Title: Gallus gallus UBX domain-containing protein (UBXN7)

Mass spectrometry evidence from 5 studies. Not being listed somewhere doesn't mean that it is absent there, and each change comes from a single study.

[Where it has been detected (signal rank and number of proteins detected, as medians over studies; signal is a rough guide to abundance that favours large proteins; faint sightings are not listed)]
* midbrain; rank 2000 of 5800 (1 study)
* bursa of Fabricius (Gallus gallus with Reticuloendotheliosis virus); rank 2000 of 5600 (1 study)
* DT40 cells; rank 2700 of 4100 (1 study)
* chondrogenic micromass culture; rank 3300 of 5900 (1 study)
* brain; rank 3700 of 6300 (1 study)

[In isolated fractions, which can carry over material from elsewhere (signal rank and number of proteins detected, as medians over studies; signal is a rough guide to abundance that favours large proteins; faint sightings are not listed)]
* DT40 cells, chromatin; rank 1600 of 5700 (1 study)

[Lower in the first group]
* chondrogenic micromass cultures from chicken embryonic limb bud chondroprogenitor cells; day 15 vs day 1 of chondrogenic culture: quantified only in Day 1 (n=3)
* chondrogenic micromass cultures from chicken embryonic limb bud chondroprogenitor cells; day 6 vs day 1 of chondrogenic culture: 3.2x (n=3)